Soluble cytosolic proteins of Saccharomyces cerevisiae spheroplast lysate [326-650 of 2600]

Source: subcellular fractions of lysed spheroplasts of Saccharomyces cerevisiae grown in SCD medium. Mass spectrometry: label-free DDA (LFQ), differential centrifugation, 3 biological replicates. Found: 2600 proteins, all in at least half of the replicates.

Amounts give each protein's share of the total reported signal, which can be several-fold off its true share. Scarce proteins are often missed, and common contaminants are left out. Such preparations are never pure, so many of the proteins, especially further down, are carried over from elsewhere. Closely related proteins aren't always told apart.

rank,gene,accession,description,amount (ppm)
326,HIS7,P33734,Imidazole glycerol phosphate synthase hisHF,400
327,SNU13,P39990,13 kDa ribonucleoprotein-associated protein,390
328,TUB2,P02557,Tubulin beta chain,390
329,CBF5,P33322,H/ACA ribonucleoprotein complex subunit CBF5,390
330,MDJ1,P35191,"DnaJ homolog 1, mitochondrial",390
331,VMA10,P48836,V-type proton ATPase subunit G,390
332,CMD1,P06787,Calmodulin,380
333,HCR1,Q05775,Eukaryotic translation initiation factor 3 subunit J,380
334,ARG4,P04076,Argininosuccinate lyase,380
335,SER33,P40510,D-3-phosphoglycerate dehydrogenase 2,380
336,TUB3,P09734,Tubulin alpha-3 chain,370
337,RPO26,P20435,"DNA-directed RNA polymerases I, II, and III subunit RPABC2",370
338,APE3,P37302,Aminopeptidase Y,370
339,DYS1,P38791,Deoxyhypusine synthase,370
340,PRT1,P06103,Eukaryotic translation initiation factor 3 subunit B,370
341,PAA1,Q12447,Polyamine N-acetyltransferase 1,370
342,RIB3,Q99258,"3,4-dihydroxy-2-butanone 4-phosphate synthase",360
343,FSH1,P38777,Family of serine hydrolases 1,360
344,NOP58,Q12499,Nucleolar protein 58,360
345,TRL1,P09880,tRNA ligase,360
346,URA7,P28274,CTP synthase 1,360
347,HEM13,P11353,Oxygen-dependent coproporphyrinogen-III oxidase,360
348,CHC1,P22137,Clathrin heavy chain,360
349,SUP45,P12385,Eukaryotic peptide chain release factor subunit 1,350
350,IMD3,P50095,Inosine-5'-monophosphate dehydrogenase 3,350
351,SGT2,Q12118,Small glutamine-rich tetratricopeptide repeat-containing protein 2,350
352,RPL22B,P56628,Large ribosomal subunit protein eL22B,350
353,UBA1,P22515,Ubiquitin-activating enzyme E1 1,350
354,ARO2,P28777,Chorismate synthase ARO2,350
355,USO1,P25386,Intracellular protein transport protein USO1,340
356,SEC14,P24280,SEC14 cytosolic factor,340
357,AHA1,Q12449,Hsp90 co-chaperone AHA1,340
358,RIO1,Q12196,Serine/threonine-protein kinase RIO1,340
359,ZPR1,P53303,Zinc finger chaperone ZPR1,340
360,TIF35,Q04067,Eukaryotic translation initiation factor 3 subunit G,340
361,ADH6,Q04894,NADP-dependent alcohol dehydrogenase 6,340
362,ADE3,P07245,"C-1-tetrahydrofolate synthase, cytoplasmic",330
363,RPL36A,P05745,Large ribosomal subunit protein eL36A,330
364,FPR4,Q06205,FK506-binding protein 4,330
365,APE2,P32454,"Aminopeptidase 2, mitochondrial",330
366,DSK2,P48510,Ubiquitin domain-containing protein DSK2,330
367,NCR1,Q12200,NPC intracellular sterol transporter 1-related protein 1,330
368,HMF1,P40037,Protein HMF1,330
369,SUA5,P32579,Threonylcarbamoyl-AMP synthase,330
370,VMA13,P41807,V-type proton ATPase subunit H,330
371,WTM1,Q12363,Transcriptional modulator WTM1,330
372,GIS2,P53849,Zinc finger protein GIS2,330
373,CCT3,P39077,T-complex protein 1 subunit gamma,330
374,YAR1,P46683,Ankyrin repeat-containing protein YAR1,330
375,IDI1,P15496,Isopentenyl-diphosphate delta-isomerase,330
376,NAS6,P50086,Probable 26S proteasome regulatory subunit p28,320
377,DAK1,P54838,Dihydroxyacetone kinase 1,320
378,URA4,P20051,Dihydroorotase,320
379,CUP1-2/CUP1-1,P0CX81,Copper metallothionein 1-2,320
380,TRP2,P00899,Anthranilate synthase component 1,320
381,HPT1,Q04178,Hypoxanthine-guanine phosphoribosyltransferase,320
382,HCH1,P53834,Hsp90 co-chaperone HCH1,320
383,SOL3,P38858,6-phosphogluconolactonase 3,320
384,FDC1,Q03034,Ferulic acid decarboxylase 1,320
385,WRS1,Q12109,"Tryptophan--tRNA ligase, cytoplasmic",320
386,SAC6,P32599,Fimbrin,320
387,PBI2,P0CT04,Protease B inhibitor 2,320
388,ETT1,Q08421,Enhancer of translation termination 1,310
389,SEC21,P32074,Coatomer subunit gamma,310
390,CCT7,P42943,T-complex protein 1 subunit eta,300
391,HTA2/HTA1,P04912,Histone H2A.2,300
392,LYS2,P07702,L-2-aminoadipate reductase,300
393,SEC13,Q04491,Protein transport protein SEC13,300
394,BFR1,P38934,Nuclear segregation protein BFR1,300
395,CLC1,P17891,Clathrin light chain,290
396,KAE1,P36132,tRNA N6-adenosine threonylcarbamoyltransferase,290
397,YGR126W,P53274,Uncharacterized protein YGR126W,290
398,PRS4,P38063,Ribose-phosphate pyrophosphokinase 4,290
399,YPL225W,Q08971,Protein PBDC1 homolog,290
400,NPT1,P39683,Nicotinate phosphoribosyltransferase,290
401,PDX3,P38075,Pyridoxamine 5'-phosphate oxidase,290
402,ARA1,P38115,D-arabinose dehydrogenase [NAD(P)+] heavy chain,290
403,GAR1,P28007,H/ACA ribonucleoprotein complex subunit GAR1,290
404,CCT4,P39078,T-complex protein 1 subunit delta,290
405,SAR1,P20606,Small COPII coat GTPase SAR1,290
406,DBP2,P24783,ATP-dependent RNA helicase DBP2,290
407,YNL134C,P53912,Uncharacterized protein YNL134C,290
408,DEF1,P35732,RNA polymerase II degradation factor 1,290
409,HOM3,P10869,Aspartokinase,280
410,SAM4,Q08985,Homocysteine S-methyltransferase 2,280
411,RPL9B,P51401,Large ribosomal subunit protein uL6B,280
412,CCT8,P47079,T-complex protein 1 subunit theta,280
413,LYS9,P38999,"Saccharopine dehydrogenase [NADP(+), L-glutamate-forming]",280
414,TUB1,P09733,Tubulin alpha-1 chain,280
415,GLK1,P17709,Glucokinase-1,280
416,RPN7,Q06103,26S proteasome regulatory subunit RPN7,280
417,HEM2,P05373,Delta-aminolevulinic acid dehydratase,280
418,NPL3,Q01560,Serine/arginine (SR)-type shuttling mRNA binding protein NPL3,280
419,GFA1,P14742,Glutamine--fructose-6-phosphate aminotransferase [isomerizing],280
420,SER3,P40054,D-3-phosphoglycerate dehydrogenase 1,280
421,SEC27,P41811,Coatomer subunit beta',270
422,HEF3,P53978,Elongation factor 3B,270
423,YNL247W,P53852,Cysteine--tRNA ligase,270
424,GPD1,Q00055,Glycerol-3-phosphate dehydrogenase [NAD(+)] 1,270
425,POL30,P15873,Proliferating cell nuclear antigen,270
426,ADE13,Q05911,Adenylosuccinate lyase,270
427,YER156C,P40093,MYG1 protein YER156C,270
428,NEW1,Q08972,[NU+] prion formation protein 1,270
429,TPA1,P40032,"Prolyl 3,4-dihydroxylase TPA1",260
430,GET3,Q12154,ATPase GET3,260
431,DPH5,P32469,Diphthine methyl ester synthase,260
432,CAF20,P12962,Cap-associated protein CAF20,260
433,HSP104,P31539,Heat shock protein 104,260
434,PRS1,P32895,Ribose-phosphate pyrophosphokinase 1,260
435,SMC3,P47037,Structural maintenance of chromosomes protein 3,260
436,MLC1,P53141,Myosin light chain 1,260
437,LYS20,P48570,"Homocitrate synthase, cytosolic isozyme",260
438,PRE5,P40302,Proteasome subunit alpha type-6,260
439,EFM5,P53200,Protein-lysine N-methyltransferase EFM5,250
440,TDA3,P38758,Putative oxidoreductase TDA3,250
441,PUB1,P32588,Nuclear and cytoplasmic polyadenylated RNA-binding protein PUB1,250
442,ADE12,P80210,Adenylosuccinate synthetase,250
443,MAP1,Q01662,Methionine aminopeptidase 1,250
444,UGP1,P32861,UTP--glucose-1-phosphate uridylyltransferase,250
445,MAK21,Q12176,Ribosome biogenesis protein MAK21,250
446,PGM1,P33401,Phosphoglucomutase 1,250
447,CCT6,P39079,T-complex protein 1 subunit zeta,250
448,CTR86,P25355,Ataxin-10 homolog,250
449,FUN12,P39730,Eukaryotic translation initiation factor 5B,250
450,PRI1,P10363,DNA primase small subunit,250
451,YRA1,Q12159,RNA annealing protein YRA1,240
452,RPN10,P38886,26S proteasome regulatory subunit RPN10,240
453,RAD23,P32628,UV excision repair protein RAD23,240
454,CLU1,Q03690,Clustered mitochondria protein 1,240
455,SRV2,P17555,Adenylyl cyclase-associated protein,240
456,NOP2,P40991,25S rRNA (cytosine(2870)-C(5))-methyltransferase,240
457,GRX1,P25373,Glutaredoxin-1,240
458,ARI1,P53111,NADPH-dependent aldehyde reductase ARI1,240
459,NAP1,P25293,Nucleosome assembly protein,240
460,UBR2,Q07963,E3 ubiquitin-protein ligase UBR2,240
461,HMT1,P38074,Protein arginine N-methyltransferase 1,230
462,ARO7,P32178,Chorismate mutase,230
463,GDH2,P33327,NAD-specific glutamate dehydrogenase,230
464,TRM112,P53738,Multifunctional methyltransferase subunit TRM112,230
465,SBP1,P10080,Single-stranded nucleic acid-binding protein,230
466,ASP1,P38986,L-asparaginase 1,230
467,DUT1,P33317,Deoxyuridine 5'-triphosphate nucleotidohydrolase,230
468,TMA22,P47089,Translation machinery-associated protein 22,220
469,ADE17,P38009,Bifunctional purine biosynthesis protein ADE17,220
470,BNA1,P47096,"3-hydroxyanthranilate 3,4-dioxygenase",220
471,AAP1,P37898,Alanine/arginine aminopeptidase,220
472,PFY1,P07274,Profilin,220
473,PRE10,P21242,Probable proteasome subunit alpha type-7,220
474,CDC37,P06101,Hsp90 co-chaperone Cdc37,220
475,ZWF1,P11412,Glucose-6-phosphate 1-dehydrogenase,220
476,TMA7,Q3E764,Translation machinery-associated protein 7,220
477,BRX1,Q08235,Ribosome biogenesis protein BRX1,220
478,PRE9,P23638,Proteasome subunit alpha type-3,220
479,PRE4,P30657,Proteasome subunit beta type-7,220
480,SHB17,P36136,"Sedoheptulose 1,7-bisphosphatase",220
481,SFA1,P32771,S-(hydroxymethyl)glutathione dehydrogenase,220
482,RPC40,P07703,DNA-directed RNA polymerases I and III subunit RPAC1,220
483,YGR054W,P53235,Eukaryotic translation initiation factor 2A,220
484,ARX1,Q03862,Probable metalloprotease ARX1,220
485,MRI1,Q06489,Methylthioribose-1-phosphate isomerase,220
486,GLC7,P32598,Serine/threonine-protein phosphatase PP1-2,210
487,RPN9,Q04062,26S proteasome regulatory subunit RPN9,210
488,NOG1,Q02892,Nucleolar GTP-binding protein 1,210
489,ABZ1,P37254,Aminodeoxychorismate synthase,210
490,FCY1,Q12178,Cytosine deaminase,210
491,TRM82,Q03774,tRNA (guanine-N(7)-)-methyltransferase non-catalytic subunit TRM82,210
492,MET7,Q08645,Folylpolyglutamate synthase,210
493,RKI1,Q12189,Ribose-5-phosphate isomerase,210
494,VMA8,P32610,V-type proton ATPase subunit D,210
495,RPT5,P33297,26S proteasome regulatory subunit 6A,210
496,NHP2,P32495,H/ACA ribonucleoprotein complex subunit NHP2,210
497,PRE6,P40303,Proteasome subunit alpha type-4,210
498,MCM3,P24279,DNA replication licensing factor MCM3,210
499,RVB2,Q12464,RuvB-like protein 2,200
500,SEC26,P41810,Coatomer subunit beta,200
501,PRS3,P38689,Ribose-phosphate pyrophosphokinase 3,200
502,SVF1,Q05515,Ceramide-binding protein SVF1,200
503,YKL033W-A,Q86ZR7,Probable pseudouridine-5'-phosphatase YKL033W-A,200
504,ADE4,P04046,Amidophosphoribosyltransferase,200
505,PCM1,P38628,Phosphoacetylglucosamine mutase,200
506,ARC35,P53731,Actin-related protein 2/3 complex subunit 2,200
507,RPN12,P32496,26S proteasome regulatory subunit RPN12,200
508,RPN1,P38764,26S proteasome regulatory subunit RPN1,200
509,UBC13,P52490,Ubiquitin-conjugating enzyme E2 13,200
510,SEC31,P38968,Protein transport protein SEC31,200
511,KES1,P35844,Oxysterol-binding protein homolog 4,200
512,YBL036C,P38197,Pyridoxal phosphate homeostasis protein,200
513,ECM33,P38248,Cell wall protein ECM33,200
514,CYC8,P14922,General transcriptional corepressor CYC8,200
515,PUP2,P32379,Proteasome subunit alpha type-5,190
516,YLR179C,Q06252,Uncharacterized protein YLR179C,190
517,RPC19,P28000,DNA-directed RNA polymerases I and III subunit RPAC2,190
518,RPT1,P33299,26S proteasome regulatory subunit 7 homolog,190
519,DUS3,Q06053,tRNA-dihydrouridine(47) synthase [NAD(P)(+)],190
520,YDL124W,Q07551,NADPH-dependent alpha-keto amide reductase,190
521,RPB5,P20434,"DNA-directed RNA polymerases I, II, and III subunit RPABC1",190
522,SER2,P42941,Phosphoserine phosphatase,190
523,DBP3,P20447,ATP-dependent RNA helicase DBP3,190
524,ADE16,P54113,Bifunctional purine biosynthesis protein ADE16,190
525,SNF4,P12904,5'-AMP-activated protein kinase subunit gamma,190
526,RPT6,Q01939,26S proteasome regulatory subunit 8 homolog,190
527,PNC1,P53184,Nicotinamidase,190
528,AAH1,P53909,Adenine deaminase,190
529,SCL1,P21243,Proteasome subunit alpha type-1,180
530,RNR1,P21524,Ribonucleoside-diphosphate reductase large chain 1,180
531,ADE2,P21264,Phosphoribosylaminoimidazole carboxylase,180
532,ARP2,P32381,Actin-related protein 2,180
533,COP1,P53622,Coatomer subunit alpha,180
534,PHO13,P19881,4-nitrophenylphosphatase,180
535,NHP6A,P11632,Non-histone chromosomal protein 6A,180
536,KAP95,Q06142,Importin subunit beta-1,180
537,SCP160,P06105,Protein SCP160,180
538,CRM1,P30822,Exportin-1,180
539,PRS5,Q12265,Ribose-phosphate pyrophosphokinase 5,180
540,PSE1,P32337,Importin subunit beta-3,180
541,RRP12,Q12754,Ribosomal RNA-processing protein 12,180
542,YNK1,P36010,Nucleoside diphosphate kinase,180
543,ADE1,P27616,Phosphoribosylaminoimidazole-succinocarboxamide synthase,180
544,RPA34,P47006,DNA-directed RNA polymerase I subunit RPA34,180
545,GCY1,P14065,Glycerol 2-dehydrogenase (NADP(+)),180
546,GRX3,Q03835,Monothiol glutaredoxin-3,180
547,GCN1,P33892,eIF-2-alpha kinase activator GCN1,180
548,RET2,P43621,Coatomer subunit delta,180
549,GRX2,P17695,Glutaredoxin-2,170
550,MEU1,Q07938,S-methyl-5'-thioadenosine phosphorylase,170
551,RPA190,P10964,DNA-directed RNA polymerase I subunit RPA190,170
552,LAP3,Q01532,"Cysteine proteinase 1, mitochondrial",170
553,PNP1,Q05788,Purine nucleoside phosphorylase,170
554,SFM1,Q12314,Protein arginine N-methyltransferase SFM1,170
555,TRA1,P38811,SAGA complex/NuA4 acetyltransferase complex subunit TRA1,170
556,URA6,P15700,Uridylate kinase,170
557,TIF4631,P39935,Eukaryotic initiation factor 4F subunit p150,170
558,NIF3,P53081,NGG1-interacting factor 3,170
559,PFD1,P46988,Prefoldin subunit 1,170
560,UTP20,P35194,U3 small nucleolar RNA-associated protein 20,170
561,YSA1,Q01976,ADP-ribose pyrophosphatase,170
562,YPR148C,Q06523,Uncharacterized protein YPR148C,170
563,PTC2,P39966,Protein phosphatase 2C homolog 2,170
564,TPM2,P40414,Tropomyosin-2,170
565,AIP1,P46680,Actin-interacting protein 1,170
566,MTC1,P47018,Maintenance of telomere capping protein 1,170
567,MRP8,P35719,Uncharacterized protein MRP8,170
568,GIM3,P53900,Prefoldin subunit 4,170
569,CAR1,P00812,Arginase,170
570,DRE2,P36152,Fe-S cluster assembly protein DRE2,170
571,RVS167,P39743,Reduced viability upon starvation protein 167,170
572,FRD1,P32614,Fumarate reductase 1,170
573,YKT6,P36015,Synaptobrevin homolog YKT6,170
574,YIP3,P53633,Prenylated Rab acceptor 1,170
575,GCD1,P09032,Translation initiation factor eIF2B subunit gamma,170
576,RPF2,P36160,Ribosome biogenesis protein RPF2,170
577,LHP1,P33399,La protein homolog,170
578,PRE7,P23724,Proteasome subunit beta type-6,170
579,EBP2,P36049,rRNA-processing protein EBP2,170
580,RPN8,Q08723,26S proteasome regulatory subunit RPN8,170
581,TMA20,P89886,Translation machinery-associated protein 20,170
582,SIS1,P25294,Protein SIS1,160
583,CUB1,Q08977,Cu(2+) suppressing and bleomycin sensitive protein 1,160
584,HXK1,P04806,Hexokinase-1,160
585,RVB1,Q03940,RuvB-like protein 1,160
586,PRE1,P22141,Proteasome subunit beta type-4,160
587,ESS1,P22696,Peptidyl-prolyl cis-trans isomerase ESS1,160
588,IKI3,Q06706,Elongator complex protein 1,160
589,TSR1,Q07381,Ribosome biogenesis protein TSR1,160
590,SRP1,Q02821,Importin subunit alpha,160
591,AGE2,P40529,ADP-ribosylation factor GTPase-activating protein effector protein 2,160
592,MCA1,Q08601,Metacaspase-1,160
593,RPT2,P40327,26S proteasome regulatory subunit 4 homolog,160
594,GIM5,Q04493,Prefoldin subunit 5,160
595,POC4,Q12245,Proteasome chaperone 4,160
596,FES1,P38260,Hsp70 nucleotide exchange factor FES1,160
597,YPD1,Q07688,Phosphorelay intermediate protein YPD1,160
598,EMW1,P42842,Essential for maintenance of the cell wall protein 1,160
599,CRN1,Q06440,Coronin-like protein,160
600,MET13,P53128,Methylenetetrahydrofolate reductase 2,160
601,PAC10,P48363,Prefoldin subunit 3,150
602,TUP1,P16649,General transcriptional corepressor TUP1,150
603,GGA2,P38817,ADP-ribosylation factor-binding protein GGA2,150
604,RPA135,P22138,DNA-directed RNA polymerase I subunit RPA135,150
605,PRE2,P30656,Proteasome subunit beta type-5,150
606,YJL055W,P47044,LOG family protein YJL055W,150
607,YDL086W,Q07505,Putative carboxymethylenebutenolidase,150
608,RPN11,P43588,Ubiquitin carboxyl-terminal hydrolase RPN11,150
609,ERG12,P07277,Mevalonate kinase,150
610,CNB1,P25296,Calcineurin subunit B,150
611,SXM1,Q04175,Importin beta SMX1,150
612,CCS1,P40202,Superoxide dismutase 1 copper chaperone,150
613,NMD3,P38861,60S ribosomal export protein NMD3,150
614,PRO1,P32264,Glutamate 5-kinase,150
615,PRE3,P38624,Proteasome subunit beta type-1,150
616,BCP1,Q06338,Protein BCP1,150
617,PYC1,P11154,Pyruvate carboxylase 1,150
618,PIL1,P53252,Sphingolipid long chain base-responsive protein PIL1,150
619,BDH1,P39714,"(R,R)-butanediol dehydrogenase",150
620,HYR1,P40581,Glutathione peroxidase-like peroxiredoxin HYR1,150
621,RPT4,P53549,26S proteasome subunit RPT4,150
622,HOG1,P32485,Mitogen-activated protein kinase HOG1,150
623,PRE8,P23639,Proteasome subunit alpha type-2,150
624,YPK3,P38070,Serine/threonine-protein kinase YPK3,150
625,PWP1,P21304,Periodic tryptophan protein 1,150
626,PAN6,P40459,Pantoate--beta-alanine ligase,150
627,RPB2,P08518,DNA-directed RNA polymerase II subunit RPB2,150
628,OXP1,P28273,5-oxoprolinase,150
629,RRB1,Q04225,Ribosome assembly protein RRB1,140
630,YHI9,P38765,Uncharacterized isomerase YHI9,140
631,CAP1,P28495,F-actin-capping protein subunit alpha,140
632,GLR1,P41921,Glutathione reductase,140
633,RET3,P53600,Coatomer subunit zeta,140
634,RDI1,Q12434,Rho GDP-dissociation inhibitor,140
635,UBC1,P21734,Ubiquitin-conjugating enzyme E2 1,140
636,RPN3,P40016,26S proteasome regulatory subunit RPN3,140
637,RPB10,P22139,"DNA-directed RNA polymerases I, II, and III subunit RPABC5",140
638,PUP1,P25043,Proteasome subunit beta type-2,140
639,PUP3,P25451,Proteasome subunit beta type-3,140
640,GDI1,P39958,Rab GDP-dissociation inhibitor,140
641,AIM3,P38266,Altered inheritance of mitochondria protein 3,140
642,NMA111,P53920,Pro-apoptotic serine protease NMA111,140
643,SEC28,P40509,Coatomer subunit epsilon,140
644,HAM1,P47119,Inosine triphosphate pyrophosphatase,140
645,CCW14,O13547,Covalently-linked cell wall protein 14,140
646,GCN20,P43535,Protein GCN20,140
647,NOP7,P53261,Pescadillo homolog,140
648,RPL29,P05747,Large ribosomal subunit protein eL29,140
649,NUG1,P40010,Nuclear GTP-binding protein NUG1,140
650,YKE2,P52553,Prefoldin subunit 6,140